Protein content of orthotopic MG3 glioma tissue from mice on a control diet (FFPE sections) (rows 1–275 of 4954)

MG3 cells come from a mouse glioma model in which a retrovirus carrying PDGF-A and Cre is injected into the brains of mice with floxed p53. The tumours overexpress PDGF-A and lack p53. The cells were implanted into the brains of syngeneic C57BL/6 male mice, which were then kept on a standard control diet as the comparison arm of a study on dietary cysteine and methionine restriction. At end stage the tumour-bearing brain was formalin-fixed and paraffin-embedded, and tissue was scraped from sections for proteomics.

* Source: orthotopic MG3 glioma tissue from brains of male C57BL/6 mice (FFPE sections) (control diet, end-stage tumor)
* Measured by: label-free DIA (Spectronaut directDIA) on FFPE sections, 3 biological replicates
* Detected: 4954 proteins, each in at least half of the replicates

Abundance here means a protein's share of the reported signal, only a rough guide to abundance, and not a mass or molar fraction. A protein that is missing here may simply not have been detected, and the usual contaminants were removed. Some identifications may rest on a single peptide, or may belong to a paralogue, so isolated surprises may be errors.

Histone H2B type 2-B (H2bc18): 3.3%; Hemoglobin subunit alpha (Hba): 2.3%; Histone H3.1 (H3c1/H3c2): 1.5%; Histone H2A type 1-B (H2ac4/H2ac6/H2ac7/…): 1.4%; Tubulin beta-4B chain (Tubb4b): 0.92%; Creatine kinase B-type (Ckb): 0.9%; Elongation factor 1-alpha 1 (Eef1a1): 0.9%; Tubulin alpha-1B chain (Tuba1b): 0.75%; Ubiquitin-ribosomal protein eS31 fusion protein (Rps27a): 0.73%; Actin, cytoplasmic 2 (Actg1): 0.72%; ATP synthase F(1) complex subunit alpha, mitochondrial (Atp5f1a): 0.66%; Vimentin (Vim): 0.59%; Histone H4 (H4c1): 0.56%; Heat shock protein HSP 90-beta (Hsp90ab1): 0.55%; Heat shock cognate 71 kDa protein (Hspa8): 0.52%; Glyceraldehyde-3-phosphate dehydrogenase (Gapdh): 0.52%; Endoplasmic reticulum chaperone BiP (Hspa5): 0.48%; Tubulin beta-2A chain (Tubb2a): 0.46%; Histone H1.3 (H1-3): 0.45%; Endoplasmin (Hsp90b1): 0.45%; Calmodulin-1 (Calm1/Calm2/Calm3): 0.45%; Peptidyl-prolyl cis-trans isomerase A (Ppia): 0.42%; Tubulin alpha-8 chain (Tuba8): 0.42%; Protein disulfide-isomerase A3 (Pdia3): 0.4%; Tubulin alpha-3 chain (Tuba3a): 0.38%; ATP synthase F(1) complex catalytic subunit beta, mitochondrial (Atp5f1b): 0.37%; Heterogeneous nuclear ribonucleoproteins A2/B1 (Hnrnpa2b1): 0.35%; Small ribosomal subunit protein uS15 (Rps13): 0.34%; Tropomyosin alpha-1 chain (Tpm1): 0.32%.
Protein disulfide-isomerase A6 (Pdia6): 0.31%; Histone H2A type 2-B (H2ac21): 0.29%; Hemoglobin subunit beta-1 (Hbb-b1): 0.29%; Argininosuccinate synthase (Ass1): 0.27%; Pyruvate kinase PKM (Pkm): 0.26%; Glial fibrillary acidic protein (Gfap): 0.25%; 3-hydroxyacyl-CoA dehydrogenase type-2 (Hsd17b10): 0.25%; Cofilin-1 (Cfl1): 0.24%; Small ribosomal subunit protein uS3 (Rps3): 0.23%; 14-3-3 protein zeta/delta (Ywhaz): 0.22%; Protein RUFY3 (Rufy3): 0.22%; Peroxiredoxin-2 (Prdx2): 0.21%; Small ribosomal subunit protein RACK1 (Rack1): 0.21%; Peptidyl-prolyl cis-trans isomerase E (Ppie): 0.21%; Dihydropyrimidinase-related protein 3 (Dpysl3): 0.21%; ADP/ATP translocase 2 (Slc25a5): 0.2%; Eukaryotic initiation factor 4A-I (Eif4a1): 0.2%; Alpha-enolase (Eno1): 0.2%; N-acetylneuraminate (7)9-O-acetyltransferase (Casd1): 0.2%; L-lactate dehydrogenase A chain (Ldha): 0.19%; Tubulin beta-6 chain (Tubb6): 0.19%; Heterogeneous nuclear ribonucleoprotein A3 (Hnrnpa3): 0.19%; Peroxiredoxin-1 (Prdx1): 0.19%; Heterogeneous nuclear ribonucleoprotein K (Hnrnpk): 0.18%; Tubulin beta-5 chain (Tubb5): 0.18%; Malate dehydrogenase, mitochondrial (Mdh2): 0.18%; Elongation factor 2 (Eef2): 0.18%; 14-3-3 protein gamma (Ywhag): 0.18%; Arf-GAP with SH3 domain, ANK repeat and PH domain-containing protein 2 (Asap2): 0.18%.
Heat shock 70 kDa protein 1A (Hspa1a): 0.18%; Serine/arginine-rich splicing factor 1 (Srsf1): 0.18%; Small ribosomal subunit protein uS9 (Rps16): 0.17%; Aspartate aminotransferase, mitochondrial (Got2): 0.17%; Tropomyosin alpha-3 chain (Tpm3): 0.17%; Stalled ribosome sensor GCN1 (Gcn1): 0.17%; Guanine nucleotide-binding protein G(o) subunit alpha (Gnao1): 0.17%; Gamma-enolase (Eno2): 0.17%; Large ribosomal subunit protein eL22 (Rpl22): 0.16%; Terminal uridylyltransferase 4 (Tut4): 0.16%; Small ribosomal subunit protein uS2 (Rpsa): 0.16%; Chondroitin sulfate proteoglycan 4 (Cspg4): 0.16%; Phosphatidylethanolamine-binding protein 1 (Pebp1): 0.16%; Aconitate hydratase, mitochondrial (Aco2): 0.16%; Phosphoglycerate kinase 1 (Pgk1): 0.16%; Dihydropyrimidinase-related protein 2 (Dpysl2): 0.16%; Small ribosomal subunit protein eS19 (Rps19): 0.16%; Fructose-bisphosphate aldolase A (Aldoa): 0.15%; Peptidyl-prolyl cis-trans isomerase B (Ppib): 0.15%; Histone H1.4 (H1-4): 0.15%; Malate dehydrogenase, cytoplasmic (Mdh1): 0.15%; Transitional endoplasmic reticulum ATPase (Vcp): 0.15%; Ubiquitin-like FUBI-ribosomal protein eS30 fusion protein (Fau): 0.15%; Sodium/potassium-transporting ATPase subunit alpha-2 (Atp1a2): 0.15%; Desmin (Des): 0.15%; Heterogeneous nuclear ribonucleoprotein U (Hnrnpu): 0.15%; Tubulin alpha-4A chain (Tuba4a): 0.15%; Neuron-specific calcium-binding protein hippocalcin (Hpca): 0.14%; Pyruvate dehydrogenase E1 component subunit alpha, somatic form, mitochondrial (Pdha1): 0.14%.
60 kDa heat shock protein, mitochondrial (Hspd1): 0.14%; Heterogeneous nuclear ribonucleoprotein A1 (Hnrnpa1): 0.14%; Citrate synthase, mitochondrial (Cs): 0.14%; Small ribosomal subunit protein uS4 (Rps9): 0.14%; D-3-phosphoglycerate dehydrogenase (Phgdh): 0.14%; Small ribosomal subunit protein eS4 (Rps4x): 0.14%; Small ribosomal subunit protein uS5 (Rps2): 0.14%; Histone H1.5 (H1-5): 0.13%; Transketolase (Tkt): 0.13%; Small ribosomal subunit protein eS28 (Rps28): 0.13%; Protein disulfide-isomerase (P4hb): 0.13%; Prohibitin-2 (Phb2): 0.13%; RNA polymerase II-associated protein 1 (Rpap1): 0.13%; Large ribosomal subunit protein eL38 (Rpl38): 0.13%; 14-3-3 protein epsilon (Ywhae): 0.13%; Vesicle-fusing ATPase (Nsf): 0.13%; Large ribosomal subunit protein uL15 (Rpl27a): 0.13%; Cytochrome c oxidase subunit 2 (Mtco2): 0.13%; 10 kDa heat shock protein, mitochondrial (Hspe1): 0.13%; Small ribosomal subunit protein uS13 (Rps18): 0.13%; Heterogeneous nuclear ribonucleoproteins C1/C2 (Hnrnpc): 0.13%; Myelin basic protein (Mbp): 0.13%; Peroxiredoxin-6 (Prdx6): 0.13%; Nestin (Nes): 0.13%; Heat shock protein HSP 90-alpha (Hsp90aa1): 0.13%; ATP-dependent RNA helicase DDX39A (Ddx39a): 0.13%; Nucleoside diphosphate kinase B (Nme2): 0.12%; Collagen alpha-1(XI) chain (Col11a1): 0.12%; ADP/ATP translocase 1 (Slc25a4): 0.12%.
Macrophage migration inhibitory factor (Mif): 0.12%; Large ribosomal subunit protein uL4 (Rpl4): 0.12%; Serine/arginine-rich splicing factor 2 (Srsf2): 0.12%; Heat shock 70 kDa protein 1-like (Hspa1l): 0.12%; Small ribosomal subunit protein uS10 (Rps20): 0.12%; Ras-related protein Rab-11B (Rab11b): 0.12%; Neuronal membrane glycoprotein M6-a (Gpm6a): 0.12%; Histone H2A.Z (H2az1/H2az2): 0.12%; Non-selective voltage-gated ion channel VDAC1 (Vdac1): 0.12%; Small ribosomal subunit protein uS11 (Rps14): 0.12%; Calnexin (Canx): 0.11%; Calreticulin (Calr): 0.11%; L-lactate dehydrogenase B chain (Ldhb): 0.11%; Albumin (Alb): 0.11%; ATPase inhibitor, mitochondrial (Atp5if1): 0.11%; Superoxide dismutase [Cu-Zn] (Sod1): 0.11%; Elongation factor 1-delta (Eef1d): 0.11%; Small ribosomal subunit protein eS25 (Rps25): 0.11%; Hexokinase-1 (Hk1): 0.11%; Large ribosomal subunit protein uL2 (Rpl8): 0.11%; Rho GDP-dissociation inhibitor 1 (Arhgdia): 0.11%; Annexin A5 (Anxa5): 0.11%; H-2 class I histocompatibility antigen, D-B alpha chain (H2-D1): 0.11%; Large ribosomal subunit protein uL11 (Rpl12): 0.11%; Eukaryotic translation initiation factor 5A-1 (Eif5a): 0.11%; Non-POU domain-containing octamer-binding protein (Nono): 0.11%; GTP-binding nuclear protein Ran (Ran): 0.11%; Probable ATP-dependent RNA helicase DDX5 (Ddx5): 0.11%; Heterogeneous nuclear ribonucleoprotein D0 (Hnrnpd): 0.1%.
Serine/arginine-rich splicing factor 3 (Srsf3): 0.1%; Synapsin-1 (Syn1): 0.1%; Ras-related C3 botulinum toxin substrate 1 (Rac1): 0.1%; Vesicle-associated membrane protein 2 (Vamp2): 0.1%; Hypoxia up-regulated protein 1 (Hyou1): 0.099%; Transaldolase (Taldo1): 0.099%; Actin, cytoplasmic 1 (Actb): 0.099%; Small ribosomal subunit protein eS1 (Rps3a): 0.099%; Isocitrate dehydrogenase [NAD] subunit alpha, mitochondrial (Idh3a): 0.099%; Rab GDP dissociation inhibitor beta (Gdi2): 0.099%; Large ribosomal subunit protein eL6 (Rpl6): 0.098%; Eukaryotic translation initiation factor 3 subunit A (Eif3a): 0.097%; Contactin-1 (Cntn1): 0.097%; Rotatin (Rttn): 0.097%; Large ribosomal subunit protein uL1 (Rpl10a): 0.097%; Small ribosomal subunit protein uS7 (Rps5): 0.097%; Stathmin (Stmn1): 0.095%; Large ribosomal subunit protein eL18 (Rpl18): 0.094%; Glutamate dehydrogenase 1, mitochondrial (Glud1): 0.093%; Fatty acid-binding protein, brain (Fabp7): 0.093%; Hepatoma-derived growth factor (Hdgf): 0.092%; Small ribosomal subunit protein eS10 (Rps10): 0.092%; Small ribosomal subunit protein eS7 (Rps7): 0.091%; Large ribosomal subunit protein uL24 (Rpl26): 0.091%; Ras-related protein Rab-6A (Rab6a): 0.09%; 14-3-3 protein theta (Ywhaq): 0.09%; Large ribosomal subunit protein uL5 (Rpl11): 0.089%; Elongation factor 1-gamma (Eef1g): 0.089%; Tropomyosin alpha-4 chain (Tpm4): 0.088%.
Large ribosomal subunit protein uL29 (Rpl35): 0.087%; Sodium/potassium-transporting ATPase subunit beta-1 (Atp1b1): 0.086%; NADH-cytochrome b5 reductase 3 (Cyb5r3): 0.086%; Large ribosomal subunit protein eL14 (Rpl14): 0.086%; NSFL1 cofactor p47 (Nsfl1c): 0.086%; Myosin light polypeptide 6 (Myl6): 0.085%; Proteasome activator complex subunit 1 (Psme1): 0.085%; Phospholipid-transporting ATPase IA (Atp8a1): 0.084%; Ras-related protein Rab-5A (Rab5a): 0.084%; Calcium/calmodulin-dependent protein kinase type II subunit alpha (Camk2a): 0.084%; ATP synthase F(0) complex subunit f, mitochondrial (Atp5mf): 0.084%; Isoaspartyl peptidase/L-asparaginase (Asrgl1): 0.083%; Probable ATP-dependent RNA helicase DDX17 (Ddx17): 0.083%; Spectrin alpha chain, non-erythrocytic 1 (Sptan1): 0.082%; Non-selective voltage-gated ion channel VDAC2 (Vdac2): 0.082%; Histone H1.0 (H1-0): 0.081%; RNA binding motif protein, X-linked-like-1 (Rbmxl1): 0.081%; ADP-ribosylation factor 5 (Arf5): 0.081%; TAR DNA-binding protein 43 (Tardbp): 0.08%; Importin-7 (Ipo7): 0.08%; SERPINE1 mRNA-binding protein 1 (Serbp1): 0.079%; Dihydropyrimidinase-related protein 1 (Crmp1): 0.079%; Small nuclear ribonucleoprotein-associated protein B (Snrpb): 0.079%; Small ribosomal subunit protein eS8 (Rps8): 0.079%; Large ribosomal subunit protein eL34 (Rpl34): 0.078%; ATP synthase peripheral stalk subunit OSCP, mitochondrial (Atp5po): 0.078%; Sodium/potassium-transporting ATPase subunit alpha-1 (Atp1a1): 0.077%; Proteasome subunit alpha type-1 (Psma1): 0.077%; Large ribosomal subunit protein eL33 (Rpl35a): 0.077%.
Synaptonemal complex protein 2 (Sycp2): 0.077%; Actin-related protein 2/3 complex subunit 4 (Arpc4): 0.077%; Large ribosomal subunit protein uL30 (Rpl7): 0.076%; Lamin-B1 (Lmnb1): 0.075%; Nucleolin (Ncl): 0.075%; Profilin-1 (Pfn1): 0.075%; Large ribosomal subunit protein eL27 (Rpl27): 0.075%; 116 kDa U5 small nuclear ribonucleoprotein component (Eftud2): 0.075%; Large ribosomal subunit protein eL8 (Rpl7a): 0.075%; Ras-related protein Rab-7a (Rab7a): 0.075%; Betaine--homocysteine S-methyltransferase 1 (Bhmt): 0.075%; Myosin-9 (Myh9): 0.074%; Annexin A6 (Anxa6): 0.074%; Splicing factor, proline- and glutamine-rich (Sfpq): 0.074%; Brain acid soluble protein 1 (Basp1): 0.073%; Polyadenylate-binding protein 1 (Pabpc1): 0.073%; Slit homolog 2 protein (Slit2): 0.073%; Large ribosomal subunit protein eL31 (Rpl31): 0.073%; Dolichyl-diphosphooligosaccharide--protein glycosyltransferase 48 kDa subunit (Ddost): 0.073%; Large ribosomal subunit protein eL13 (Rpl13): 0.073%; Large ribosomal subunit protein uL13 (Rpl13a): 0.072%; Dynamin-1 (Dnm1): 0.072%; Microtubule-associated protein 2 (Map2): 0.072%; Large ribosomal subunit protein P2 (Rplp2): 0.072%; Fascin (Fscn1): 0.071%; Adenosylhomocysteinase (Ahcy): 0.071%; Signal transducer and activator of transcription 1 (Stat1): 0.07%; Radixin (Rdx): 0.07%; Tenascin-R (Tnr): 0.07%.
RNA-binding protein FUS (Fus): 0.069%; Sodium/potassium-transporting ATPase subunit alpha-3 (Atp1a3): 0.069%; Ribonuclease P/MRP protein subunit POP5 (Pop5): 0.069%; Carbonic anhydrase 2 (Ca2): 0.069%; Stress-induced-phosphoprotein 1 (Stip1): 0.069%; Aldehyde dehydrogenase, mitochondrial (Aldh2): 0.069%; V-type proton ATPase subunit B, brain isoform (Atp6v1b2): 0.069%; Glucosidase 2 subunit beta (Prkcsh): 0.069%; Spectrin beta chain, non-erythrocytic 1 (Sptbn1): 0.068%; Eukaryotic translation initiation factor 4H (Eif4h): 0.068%; Small ribosomal subunit protein eS26 (Rps26): 0.068%; Ubiquitin-conjugating enzyme E2 N (Ube2n): 0.068%; Glucose-6-phosphate isomerase (Gpi): 0.068%; Cytochrome b-c1 complex subunit 2, mitochondrial (Uqcrc2): 0.068%; SAP domain-containing ribonucleoprotein (Sarnp): 0.067%; Fatty acid-binding protein 5 (Fabp5): 0.066%; Thioredoxin-dependent peroxide reductase, mitochondrial (Prdx3): 0.066%; Syntaxin-binding protein 1 (Stxbp1): 0.066%; Large ribosomal subunit protein uL22 (Rpl17): 0.066%; Spliceosome RNA helicase Ddx39b (Ddx39b): 0.065%; Clathrin heavy chain 1 (Cltc): 0.065%; Stress-70 protein, mitochondrial (Hspa9): 0.064%; Guanine nucleotide-binding protein G(I)/G(S)/G(T) subunit beta-2 (Gnb2): 0.064%; KH domain-containing RNA-binding protein QKI (Qki): 0.064%; Proliferation-associated protein 2G4 (Pa2g4): 0.064%; Vesicle-associated membrane protein 3 (Vamp3): 0.064%; Tubulin beta-2B chain (Tubb2b): 0.064%; 2-oxoglutarate dehydrogenase complex component E1 (Ogdh): 0.063%; Myristoylated alanine-rich C-kinase substrate (Marcks): 0.063%.
Far upstream element-binding protein 2 (Khsrp): 0.063%; WD repeat-containing protein 1 (Wdr1): 0.063%; Activated RNA polymerase II transcriptional coactivator p15 (Sub1): 0.063%; Cytochrome c oxidase subunit 4 isoform 1, mitochondrial (Cox4i1): 0.063%; Vacuolar protein sorting-associated protein 35 (Vps35): 0.062%; Insulin receptor-related protein (Insrr): 0.062%; UDP-glucose 6-dehydrogenase (Ugdh): 0.062%; Aldo-keto reductase family 1 member B1 (Akr1b1): 0.062%; Sarcoplasmic/endoplasmic reticulum calcium ATPase 2 (Atp2a2): 0.062%; Ras-related protein Rab-1A (Rab1a): 0.062%; Prolow-density lipoprotein receptor-related protein 1 (Lrp1): 0.062%; Neural cell adhesion molecule 1 (Ncam1): 0.062%; T-complex protein 1 subunit gamma (Cct3): 0.062%; T-complex protein 1 subunit alpha (Tcp1): 0.062%.

Histones, tubulins, actin, chaperones such as HSP90, HSC70 and BiP, and glycolytic enzymes lead the list, as expected for a cell-dense tumour. Vimentin, glial fibrillary acidic protein and brain-type creatine kinase fit a glial tumour growing in brain. Hemoglobin ranks near the top even though the mice were perfused, so residual blood contributes to the profile, and the scraped sections may include some surrounding brain.